== APZ42_019488 – Alpha-mannosidase in Daphnia magna [A0A162CEV5] ==

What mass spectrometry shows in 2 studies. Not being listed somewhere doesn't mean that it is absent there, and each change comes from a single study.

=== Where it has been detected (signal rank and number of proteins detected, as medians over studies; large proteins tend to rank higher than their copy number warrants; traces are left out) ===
gut — #630 of 5000 (1 study)
whole organism — #840 of 2300 (1 study)
whole body — #1500 of 4400 (1 study)